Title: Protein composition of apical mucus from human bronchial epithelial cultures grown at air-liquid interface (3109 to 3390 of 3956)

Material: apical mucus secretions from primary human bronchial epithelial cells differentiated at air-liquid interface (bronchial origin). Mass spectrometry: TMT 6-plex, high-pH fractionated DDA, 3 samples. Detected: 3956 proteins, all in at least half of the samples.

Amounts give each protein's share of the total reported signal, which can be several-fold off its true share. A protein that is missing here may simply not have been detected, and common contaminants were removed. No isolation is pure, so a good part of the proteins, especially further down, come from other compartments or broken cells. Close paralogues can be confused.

gene	accession	protein name	share (ppm)	usual location
HYCC1	Q9BYI3	Hyccin	5.7	cytoplasm and cytosol
TPBG	Q13641	Trophoblast glycoprotein	5.7	cell membrane
IFT122	Q9HBG6	Intraflagellar transport protein 122 homolog	5.7	cell projection and cilium
OCLN	Q16625	Occludin	5.7	cell membrane and cell junction
ARHGEF16	Q5VV41	Rho guanine nucleotide exchange factor 16	5.7	cytoplasm
COG7	P83436	Conserved oligomeric Golgi complex subunit 7	5.7	Golgi
CLASP1	Q7Z460	CLIP-associating protein 1	5.7	cytoplasm and cytoskeleton
SLC16A1	P53985	Monocarboxylate transporter 1	5.7	cell membrane and basolateral cell membrane
CRLF1	O75462	Cytokine receptor-like factor 1	5.6	secreted
LGALSL	Q3ZCW2	Galectin-related protein	5.6	
ACE	P12821	Angiotensin-converting enzyme	5.6	cell membrane and cytoplasm
PHLDA2	Q53GA4	Pleckstrin homology-like domain family A member 2	5.6	cytoplasm and membrane
MRPL27	Q9P0M9	Large ribosomal subunit protein bL27m	5.6	mitochondrion
VKORC1	Q9BQB6	Vitamin K epoxide reductase complex subunit 1	5.6	endoplasmic reticulum
ACP3	P15309	Prostatic acid phosphatase	5.6	secreted and cell membrane
METAP2	P50579	Methionine aminopeptidase 2	5.6	cytoplasm
C1GALT1	Q9NS00	Glycoprotein-N-acetylgalactosamine 3-beta-galactosyltransferase 1	5.6	membrane
FMNL2	Q96PY5	Formin-like protein 2	5.6	cytoplasm
TMPRSS11E	Q9UL52	Transmembrane protease serine 11E	5.6	cell membrane and secreted
SMURF1	Q9HCE7	E3 ubiquitin-protein ligase SMURF1	5.5	cytoplasm and cell membrane
OAS1	P00973	2'-5'-oligoadenylate synthase 1	5.5	cytoplasm and mitochondrion
FARP1	Q9Y4F1	FERM, ARHGEF and pleckstrin domain-containing protein 1	5.5	cell membrane and synapse
BAG6	P46379	Large proline-rich protein BAG6	5.5	cytoplasm and cytosol
RBKS	Q9H477	Ribokinase	5.5	cytoplasm and nucleus
ITPKC	Q96DU7	Inositol-trisphosphate 3-kinase C	5.5	nucleus and cytoplasm
HSD17B8	Q92506	(3R)-3-hydroxyacyl-CoA dehydrogenase	5.5	mitochondrion
PSEN1	P49768	Presenilin-1	5.5	endoplasmic reticulum and Golgi
MSRA	Q9UJ68	Mitochondrial peptide methionine sulfoxide reductase	5.5	mitochondrion and cytoplasm
RAB24	Q969Q5	Ras-related protein Rab-24	5.5	cytoplasm and cytosol
ZC3H18	Q86VM9	Zinc finger CCCH domain-containing protein 18	5.5	nucleus
LSP1	P33241	Lymphocyte-specific protein 1	5.5	cell membrane
VLDLR	P98155	Very low-density lipoprotein receptor	5.4	cell membrane and membrane
ATP13A4	Q4VNC1	Probable cation-transporting ATPase 13A4	5.4	early endosome membrane and late endosome membrane
EEF1E1	O43324	Eukaryotic translation elongation factor 1 epsilon-1	5.4	cytoplasm and cytosol
UBE4A	Q14139	Ubiquitin conjugation factor E4 A	5.4	cytoplasm
RPIA	P49247	Ribose-5-phosphate isomerase	5.4	
ERBB2	P04626	Receptor tyrosine-protein kinase erbB-2	5.4	cell membrane and cell projection
USP46	P62068	Ubiquitin carboxyl-terminal hydrolase 46	5.4	cytoplasm
CYB5R2	Q6BCY4	NADH-cytochrome b5 reductase 2	5.4	
BRK1	Q8WUW1	Protein BRICK1	5.4	cytoplasm and cytoskeleton
NEK7	Q8TDX7	Serine/threonine-protein kinase Nek7	5.3	nucleus and cytoplasm
GDPGP1	Q6ZNW5	GDP-D-glucose phosphorylase 1	5.3	cytoplasm
WASHC2A	Q641Q2	WASH complex subunit 2A	5.3	early endosome membrane and cell membrane
APIP	Q96GX9	Methylthioribulose-1-phosphate dehydratase	5.3	cytoplasm
RASA1	P20936	Ras GTPase-activating protein 1	5.3	cytoplasm
EIF2B5	Q13144	Translation initiation factor eIF2B subunit epsilon	5.3	cytoplasm and cytosol
SHTN1	A0MZ66	Shootin-1	5.3	perikaryon and cell projection
PTPRG	P23470	Receptor-type tyrosine-protein phosphatase gamma	5.3	membrane
HMGCS1	Q01581	Hydroxymethylglutaryl-CoA synthase, cytoplasmic	5.3	cytoplasm
ME3	Q16798	NADP-dependent malic enzyme, mitochondrial	5.3	mitochondrion
ANKRD28	O15084	Serine/threonine-protein phosphatase 6 regulatory ankyrin repeat subunit A	5.3	nucleus and nucleoplasm
MPZL2	O60487	Myelin protein zero-like protein 2	5.3	membrane
ERC1	Q8IUD2	ELKS/Rab6-interacting/CAST family member 1	5.3	cytoplasm and cytoskeleton
STX11	O75558	Syntaxin-11	5.2	membrane and Golgi
SEC61B	P60468	Protein transport protein Sec61 subunit beta	5.2	endoplasmic reticulum
ITPRID2	P28290	Protein ITPRID2	5.2	cytoplasm
HS1BP3	Q53T59	HCLS1-binding protein 3	5.2	
SLC44A1	Q8WWI5	Choline transporter-like protein 1	5.2	cell membrane and mitochondrion
PTPN13	Q12923	Tyrosine-protein phosphatase non-receptor type 13	5.2	cytoplasm and cytoskeleton
OSBPL3	Q9H4L5	Oxysterol-binding protein-related protein 3	5.2	endoplasmic reticulum and cytoplasm
DHRS1	Q96LJ7	Dehydrogenase/reductase SDR family member 1	5.2	endoplasmic reticulum
LRRC4	Q9HBW1	Leucine-rich repeat-containing protein 4	5.2	membrane and postsynaptic cell membrane
WARS2	Q9UGM6	Tryptophan--tRNA ligase, mitochondrial	5.2	mitochondrion
PRSS12	P56730	Neurotrypsin	5.2	secreted
MRPS18A	Q9NVS2	Large ribosomal subunit protein mL66	5.1	mitochondrion
GRTP1	Q5TC63	Growth hormone-regulated TBC protein 1	5.1	
KCTD10	Q9H3F6	BTB/POZ domain-containing adapter for CUL3-mediated RhoA degradation protein 3	5.1	nucleus
PDS5B	Q9NTI5	Sister chromatid cohesion protein PDS5 homolog B	5.1	nucleus
ODR4	Q5SWX8	Protein odr-4 homolog	5.1	membrane
RBX1	P62877	E3 ubiquitin-protein ligase RBX1	5.1	cytoplasm and nucleus
FDFT1	P37268	Squalene synthase	5.1	endoplasmic reticulum
SEMA3E	O15041	Semaphorin-3E	5.1	secreted
NXN	Q6DKJ4	Nucleoredoxin	5.1	cytoplasm and cytosol
GFOD1	A0A3Q1LUN9	Glucose-fructose oxidoreductase domain containing 1	5.1	
TRIP11	Q15643	Thyroid receptor-interacting protein 11	5.1	Golgi and cytoplasm
CNTN1	Q12860	Contactin-1	5.1	cell membrane
ERBIN	Q96RT1	Erbin	5	cell junction and hemidesmosome
BBS9	Q3SYG4	Protein PTHB1	5	cytoplasm and cytoskeleton
ATP5ME	P56385	ATP synthase F(0) complex subunit e, mitochondrial	5	mitochondrion
CCDC50	Q8IVM0	Coiled-coil domain-containing protein 50	5	cytoplasm
PPM1H	Q9ULR3	Protein phosphatase 1H	5	nucleus and cytoplasm
COL16A1	Q07092	Collagen alpha-1(XVI) chain	5	secreted and extracellular space
ACIN1	Q9UKV3	Apoptotic chromatin condensation inducer in the nucleus	5	nucleus and nucleoplasm
CIAO1	O76071	Probable cytosolic iron-sulfur protein assembly protein CIAO1	5	cytoplasm
NCBP1	Q09161	Nuclear cap-binding protein subunit 1	5	nucleus and cytoplasm
LOXL1	Q08397	Lysyl oxidase homolog 1	5	secreted and extracellular space
KIAA0319L	Q8IZA0	Dyslexia-associated protein KIAA0319-like protein	5	cytoplasmic granule membrane and Golgi
ITGB1BP1	O14713	Integrin beta-1-binding protein 1	5	nucleus and cytoplasm
PLRG1	O43660	Pleiotropic regulator 1	5	nucleus
SLC25A20	O43772	Mitochondrial carnitine/acylcarnitine carrier protein	5	mitochondrion
DDRGK1	Q96HY6	DDRGK domain-containing protein 1	5	endoplasmic reticulum
KDM1A	O60341	Lysine-specific histone demethylase 1A	5	nucleus and chromosome
SHFL	Q9NUL5	Shiftless antiviral inhibitor of ribosomal frameshifting protein	5	cytoplasm and nucleus
TMPO	P42166	Lamina-associated polypeptide 2, isoform alpha	4.9	nucleus and chromosome
SIRT2	Q8IXJ6	NAD-dependent protein deacetylase sirtuin-2	4.9	nucleus and cytoplasm
APH1A	Q96BI3	Gamma-secretase subunit APH-1A	4.9	endoplasmic reticulum and Golgi
BDH1	Q02338	D-beta-hydroxybutyrate dehydrogenase, mitochondrial	4.9	mitochondrion
PRODH	O43272	Proline dehydrogenase 1, mitochondrial	4.9	mitochondrion
FBXL8	Q96CD0	F-box/LRR-repeat protein 8	4.9	
MAN2C1	Q9NTJ4	Alpha-mannosidase 2C1	4.9	cytoplasm
RAB11FIP5	Q9BXF6	Rab11 family-interacting protein 5	4.9	cytoplasm and recycling endosome membrane
AARS2	Q5JTZ9	Alanine--tRNA ligase, mitochondrial	4.9	mitochondrion
BTN2A1	Q7KYR7	Butyrophilin subfamily 2 member A1	4.9	membrane
NAA25	Q14CX7	N-alpha-acetyltransferase 25, NatB auxiliary subunit	4.9	cytoplasm
YTHDC1	Q96MU7	YTH domain-containing protein 1	4.9	nucleus
PRRC2C	Q9Y520	Protein PRRC2C	4.9	cytoplasm and stress granule
PTPRA	P18433	Receptor-type tyrosine-protein phosphatase alpha	4.9	cell membrane and cell junction
NMD3	Q96D46	60S ribosomal export protein NMD3	4.9	cytoplasm and nucleus
XIAP	P98170	E3 ubiquitin-protein ligase XIAP	4.8	cytoplasm and nucleus
CRTAP	O75718	Cartilage-associated protein	4.8	secreted and extracellular space
PIGS	Q96S52	GPI-anchor transamidase component PIGS	4.8	endoplasmic reticulum
USP24	Q9UPU5	Ubiquitin carboxyl-terminal hydrolase 24	4.8	
PPAT	Q06203	Amidophosphoribosyltransferase	4.8	
CTTNBP2NL	Q9P2B4	CTTNBP2 N-terminal-like protein	4.8	cell projection and lamellipodium
MTCH1	Q9NZJ7	Mitochondrial carrier homolog 1	4.8	mitochondrion
RHPN1	Q8TCX5	Rhophilin-1	4.8	
CHM	P24386	Rab proteins geranylgeranyltransferase component A 1	4.8	cytoplasm and cytosol
ERLEC1	Q96DZ1	Endoplasmic reticulum lectin 1	4.8	endoplasmic reticulum
KBTBD2	Q8IY47	Kelch repeat and BTB domain-containing protein 2	4.8	
LTBP3	Q9NS15	Latent-transforming growth factor beta-binding protein 3	4.8	secreted and extracellular space
P2RY2	P41231	P2Y purinoceptor 2	4.8	cell membrane
COLGALT1	Q8NBJ5	Procollagen galactosyltransferase 1	4.8	endoplasmic reticulum
ACP5	P13686	Tartrate-resistant acid phosphatase type 5	4.8	lysosome
SEMA3B	Q13214	Semaphorin-3B	4.8	secreted and endoplasmic reticulum
BCKDHA	P12694	2-oxoisovalerate dehydrogenase subunit alpha, mitochondrial	4.8	mitochondrion
ATP2C1	P98194	Calcium-transporting ATPase type 2C member 1	4.8	Golgi
DHRS4	Q9BTZ2	Dehydrogenase/reductase SDR family member 4	4.7	peroxisome and nucleus
PRNP	P04156	Major prion protein	4.7	cell membrane and Golgi
FCHO2	Q0JRZ9	F-BAR domain only protein 2	4.7	membrane and clathrin-coated pit
CCZ1B	P86790	Vacuolar fusion protein CCZ1 homolog B	4.7	lysosome
SLC6A20	Q9NP91	Sodium- and chloride-dependent transporter XTRP3	4.7	apical cell membrane
ARSB	P15848	Arylsulfatase B	4.7	lysosome and cell surface
ALG1	Q9BT22	Chitobiosyldiphosphodolichol beta-mannosyltransferase	4.7	endoplasmic reticulum
PTPN12	Q05209	Tyrosine-protein phosphatase non-receptor type 12	4.7	cytoplasm and cell junction
UBR1	Q8IWV7	E3 ubiquitin-protein ligase UBR1	4.7	cytoplasm and cytosol
TPD52	P55327	Tumor protein D52	4.7	
NTPCR	Q9BSD7	Cancer-related nucleoside-triphosphatase	4.7	
FARP2	O94887	FERM, ARHGEF and pleckstrin domain-containing protein 2	4.7	
CTR9	Q6PD62	RNA polymerase-associated protein CTR9 homolog	4.7	nucleus
TCEAL3	Q969E4	Transcription elongation factor A protein-like 3	4.7	nucleus
SRSF9	Q13242	Serine/arginine-rich splicing factor 9	4.7	nucleus
MRPL22	Q9NWU5	Large ribosomal subunit protein uL22m	4.7	mitochondrion
DUOXA1	Q1HG43	Dual oxidase maturation factor 1	4.7	membrane
UBE2E1	P51965	Ubiquitin-conjugating enzyme E2 E1	4.7	nucleus
RNASEL	Q05823	2-5A-dependent ribonuclease	4.6	cytoplasm and mitochondrion
TBC1D23	Q9NUY8	TBC1 domain family member 23	4.6	Golgi and cytoplasmic vesicle
COX6B1	P14854	Cytochrome c oxidase subunit 6B1	4.6	mitochondrion
TSFM	P43897	Elongation factor Ts, mitochondrial	4.6	mitochondrion
CDC42BPG	Q6DT37	Serine/threonine-protein kinase MRCK gamma	4.6	cytoplasm
COG2	Q14746	Conserved oligomeric Golgi complex subunit 2	4.6	Golgi
NME5	P56597	Nucleoside diphosphate kinase homolog 5	4.6	cell projection and cilium
OCRL	Q01968	Inositol polyphosphate 5-phosphatase OCRL	4.6	cytoplasmic vesicle and phagosome membrane
TNFAIP8L1	Q8WVP5	Tumor necrosis factor alpha-induced protein 8-like protein 1	4.6	cytoplasm
PTPRH	Q9HD43	Receptor-type tyrosine-protein phosphatase H	4.6	cell projection and microvillus membrane
WASHC4	Q2M389	WASH complex subunit 4	4.6	early endosome
CTDSPL	O15194	CTD small phosphatase-like protein	4.6	nucleus
SMAP	O00193	Small acidic protein	4.6	
GALNT14	Q96FL9	Polypeptide N-acetylgalactosaminyltransferase 14	4.6	Golgi
TFAM	Q00059	Transcription factor A, mitochondrial	4.6	mitochondrion
TTC17	Q96AE7	Tetratricopeptide repeat protein 17	4.5	cytoplasm and cell membrane
SMAD2	Q15796	Mothers against decapentaplegic homolog 2	4.5	cytoplasm and nucleus
RWDD1	Q9H446	RWD domain-containing protein 1	4.5	
ARHGAP5	Q13017	Rho GTPase-activating protein 5	4.5	cytoplasm and cell membrane
IPO4	Q8TEX9	Importin-4	4.5	cytoplasm and nucleus
FECH	P22830	Ferrochelatase, mitochondrial	4.5	mitochondrion
ACOX3	O15254	Peroxisomal acyl-coenzyme A oxidase 3	4.5	peroxisome
PTPN2	P17706	Tyrosine-protein phosphatase non-receptor type 2	4.5	endoplasmic reticulum and nucleus
DIS3	Q9Y2L1	Exosome complex exonuclease RRP44	4.5	cytoplasm and nucleus
RANBP3	Q9H6Z4	Ran-binding protein 3	4.5	cytoplasm and nucleus
ZNF540	Q8NDQ6	Zinc finger protein 540	4.5	nucleus and cytoplasm
NUP107	P57740	Nuclear pore complex protein Nup107	4.4	nucleus and nuclear pore complex
UFM1	P61960	Ubiquitin-fold modifier 1	4.4	nucleus and cytoplasm
TRAF4	Q9BUZ4	TNF receptor-associated factor 4	4.4	cytoplasm and nucleus
SAT2	Q96F10	Thialysine N-epsilon-acetyltransferase	4.4	cytoplasm
EPHA1	P21709	Ephrin type-A receptor 1	4.4	cell membrane
FBXO22	Q8NEZ5	F-box only protein 22	4.4	cytoplasm and nucleus
NUP50	Q9UKX7	Nuclear pore complex protein Nup50	4.4	nucleus and nuclear pore complex
PRPF4	O43172	U4/U6 small nuclear ribonucleoprotein Prp4	4.4	nucleus
CNOT3	O75175	CCR4-NOT transcription complex subunit 3	4.4	cytoplasm and nucleus
CTDSP1	Q9GZU7	Carboxy-terminal domain RNA polymerase II polypeptide A small phosphatase 1	4.4	nucleus
DHX32	Q7L7V1	Putative pre-mRNA-splicing factor ATP-dependent RNA helicase DHX32	4.4	nucleus and mitochondrion
STAT5A	P42229	Signal transducer and activator of transcription 5A	4.4	cytoplasm and nucleus
APOOL	Q6UXV4	MICOS complex subunit MIC27	4.4	mitochondrion
HEG1	Q9ULI3	Protein HEG homolog 1	4.4	cell membrane and cell junction
SH3BP1	Q9Y3L3	SH3 domain-binding protein 1	4.4	cell projection and cell junction
LSM8	O95777	U6 snRNA-associated Sm-like protein LSm8	4.3	nucleus
TRAPPC9	Q96Q05	Trafficking protein particle complex subunit 9	4.3	Golgi and endoplasmic reticulum
DDX60	Q8IY21	Probable ATP-dependent RNA helicase DDX60	4.3	cytoplasm
POLR2B	P30876	DNA-directed RNA polymerase II subunit RPB2	4.3	nucleus
AGK	Q53H12	Acylglycerol kinase, mitochondrial	4.3	mitochondrion
SPPL2A	Q8TCT8	Signal peptide peptidase-like 2A	4.3	late endosome membrane and lysosome
TOR1A	O14656	Torsin-1A	4.3	endoplasmic reticulum and nucleus
CTNNBL1	Q8WYA6	Beta-catenin-like protein 1	4.3	nucleus and cytoplasm
CFDP1	Q9UEE9	Craniofacial development protein 1	4.3	chromosome and centromere
PRKCE	Q02156	Protein kinase C epsilon type	4.3	cytoplasm and cytoskeleton
FAM50A	Q14320	Protein FAM50A	4.3	nucleus
EEFSEC	P57772	Selenocysteine-specific elongation factor	4.3	cytoplasm and nucleus
BAG5	Q9UL15	BAG family molecular chaperone regulator 5	4.2	
CDIPT	O14735	CDP-diacylglycerol--inositol 3-phosphatidyltransferase	4.2	endoplasmic reticulum and cell membrane
ANXA9	O76027	Annexin A9	4.2	
RIPK3	Q9Y572	Receptor-interacting serine/threonine-protein kinase 3	4.2	cytoplasm and cytosol
SLC35B2	Q8TB61	Adenosine 3'-phospho 5'-phosphosulfate transporter 1	4.2	Golgi
PIGT	Q969N2	GPI-anchor transamidase component PIGT	4.2	endoplasmic reticulum
SESTD1	Q86VW0	SEC14 domain and spectrin repeat-containing protein 1	4.2	
NNMT	P40261	Nicotinamide N-methyltransferase	4.2	cytoplasm
BDKRB2	P30411	B2 bradykinin receptor	4.2	cell membrane
PLEKHG3	A1L390	Pleckstrin homology domain-containing family G member 3	4.2	cytoplasm and cytoskeleton
B3GNT6	Q6ZMB0	Acetylgalactosaminyl-O-glycosyl-glycoprotein beta-1,3-N-acetylglucosaminyltransferase	4.2	Golgi
PTCD3	Q96EY7	Small ribosomal subunit protein mS39	4.2	mitochondrion
VPS52	Q8N1B4	Vacuolar protein sorting-associated protein 52 homolog	4.2	Golgi and endosome membrane
STUB1	Q9UNE7	E3 ubiquitin-protein ligase CHIP	4.2	cytoplasm and nucleus
LSM7	Q9UK45	U6 snRNA-associated Sm-like protein LSm7	4.1	nucleus
CDK11B	P21127	Cyclin-dependent kinase 11B	4.1	cytoplasm and nucleus
SNAP29	O95721	Synaptosomal-associated protein 29	4.1	cytoplasm and Golgi
LTBP4	Q8N2S1	Latent-transforming growth factor beta-binding protein 4	4.1	secreted and extracellular space
LDAF1	Q96B96	Lipid droplet assembly factor 1	4.1	endoplasmic reticulum and lipid droplet
NUP88	Q99567	Nuclear pore complex protein Nup88	4.1	nucleus and nuclear pore complex
KHNYN	O15037	Protein KHNYN	4.1	
LIMK2	P53671	LIM domain kinase 2	4.1	cytoplasm and cytoskeleton
EOGT	Q5NDL2	EGF domain-specific O-linked N-acetylglucosamine transferase	4.1	endoplasmic reticulum
NDUFA4	O00483	Cytochrome c oxidase subunit NDUFA4	4.1	mitochondrion
IGSF3	O75054	Immunoglobulin superfamily member 3	4.1	membrane
TRAPPC2L	Q9UL33	Trafficking protein particle complex subunit 2-like protein	4.1	cytoplasm and perinuclear region
CXADR	P78310	Coxsackievirus and adenovirus receptor	4.1	cell membrane and basolateral cell membrane
HCFC1	P51610	Host cell factor 1	4.1	cytoplasm and nucleus
CBL	P22681	E3 ubiquitin-protein ligase CBL	4.1	cytoplasm and cell membrane
MARK3	P27448	MAP/microtubule affinity-regulating kinase 3	4.1	cell membrane and cell projection
SYAP1	Q96A49	Synapse-associated protein 1	4	cytoplasm and perinuclear region
RPA2	P15927	Replication protein A 32 kDa subunit	4	nucleus and pml body
NCOA5	Q9HCD5	Nuclear receptor coactivator 5	4	nucleus
GSDMD	P57764	Gasdermin-D	4	cytoplasm and cytosol
PCDHB13	Q9Y5F0	Protocadherin beta-13	4	cell membrane
DDX18	Q9NVP1	ATP-dependent RNA helicase DDX18	4	nucleus and nucleolus
ACAA1	P09110	3-ketoacyl-CoA thiolase, peroxisomal	4	peroxisome
RABEP2	Q9H5N1	Rab GTPase-binding effector protein 2	4	cytoplasm and early endosome
SLIRP	Q9GZT3	SRA stem-loop-interacting RNA-binding protein, mitochondrial	4	mitochondrion and nucleus
RIPK1	Q13546	Receptor-interacting serine/threonine-protein kinase 1	4	cytoplasm and cell membrane
SH3YL1	Q96HL8	SH3 domain-containing YSC84-like protein 1	4	
ANGPT1	Q15389	Angiopoietin-1	4	secreted
EXOC6B	Q9Y2D4	Exocyst complex component 6B	4	
DENND4C	Q5VZ89	DENN domain-containing protein 4C	4	cytoplasmic vesicle membrane and cell membrane
DEPTOR	Q8TB45	DEP domain-containing mTOR-interacting protein	3.9	lysosome
ADGRG1	Q9Y653	Adhesion G-protein coupled receptor G1	3.9	cell membrane and secreted
TCEA1	P23193	Transcription elongation factor A protein 1	3.9	nucleus
MRPS2	Q9Y399	Small ribosomal subunit protein uS2m	3.9	mitochondrion
UEVLD	Q8IX04	Ubiquitin-conjugating enzyme E2 variant 3	3.9	
HLA-DQB1	P01920	HLA class II histocompatibility antigen, DQ beta 1 chain	3.9	cell membrane and endoplasmic reticulum
MLYCD	O95822	Malonyl-CoA decarboxylase, mitochondrial	3.9	cytoplasm and mitochondrion
PDLIM2	Q96JY6	PDZ and LIM domain protein 2	3.9	cytoplasm and nucleus
PLEKHF2	Q9H8W4	Pleckstrin homology domain-containing family F member 2	3.9	early endosome membrane and endoplasmic reticulum
MAST4	O15021	Microtubule-associated serine/threonine-protein kinase 4	3.9	cytoplasm
PCDHA11	Q9Y5I1	Protocadherin alpha-11	3.9	cell membrane
SEPTIN10	Q9P0V9	Septin-10	3.9	cytoplasm and cytoskeleton
ANKIB1	Q9P2G1	Ankyrin repeat and IBR domain-containing protein 1	3.9	
TTC39B	Q5VTQ0	Tetratricopeptide repeat protein 39B	3.9	
MRPS5	P82675	Small ribosomal subunit protein uS5m	3.9	mitochondrion
WNT5A	P41221	Protein Wnt-5a	3.9	secreted and extracellular space
TMPRSS11D	O60235	Transmembrane protease serine 11D	3.9	cell membrane and secreted
TTC38	Q5R3I4	Tetratricopeptide repeat protein 38	3.9	
TMEM67	Q5HYA8	Meckelin	3.9	cell membrane and endoplasmic reticulum
CYP4X1	Q8N118	Cytochrome P450 4X1	3.9	endoplasmic reticulum and microsome membrane
LARS2	Q15031	Leucine--tRNA ligase, mitochondrial	3.9	mitochondrion
MTIF2	P46199	Translation initiation factor IF-2, mitochondrial	3.8	mitochondrion
XXYLT1	Q8NBI6	Xyloside xylosyltransferase 1	3.8	endoplasmic reticulum
NUDCD2	Q8WVJ2	NudC domain-containing protein 2	3.8	chromosome and centromere
FAM20B	O75063	Glycosaminoglycan xylosylkinase	3.8	Golgi
SUN1	O94901	SUN domain-containing protein 1	3.8	nucleus
TBC1D24	Q9ULP9	TBC1 domain family member 24	3.8	cell membrane and cytoplasm
TNPO3	Q9Y5L0	Transportin-3	3.8	nucleus and cytoplasm
TMEM238	C9JI98	Transmembrane protein 238	3.8	membrane
MRPL45	Q9BRJ2	Large ribosomal subunit protein mL45	3.8	mitochondrion
MRPS15	P82914	Small ribosomal subunit protein uS15m	3.8	mitochondrion
BTN3A3	O00478	Butyrophilin subfamily 3 member A3	3.8	cell membrane
OXSM	Q9NWU1	3-oxoacyl-[acyl-carrier-protein] synthase, mitochondrial	3.8	mitochondrion
MYBBP1A	Q9BQG0	Myb-binding protein 1A	3.8	cytoplasm and nucleus
SEC24B	O95487	Protein transport protein Sec24B	3.8	cytoplasmic vesicle and copii-coated vesicle membrane
STAM	Q92783	Signal transducing adapter molecule 1	3.8	cytoplasm and early endosome membrane
PRKAA2	P54646	5'-AMP-activated protein kinase catalytic subunit alpha-2	3.8	cytoplasm and nucleus
ZDHHC5	Q9C0B5	Palmitoyltransferase ZDHHC5	3.8	cell membrane and synapse
ARHGAP39	Q9C0H5	Rho GTPase-activating protein 39	3.8	nucleus
THOC3	Q96J01	THO complex subunit 3	3.7	nucleus
MAP7D1	Q3KQU3	MAP7 domain-containing protein 1	3.7	cytoplasm and cytoskeleton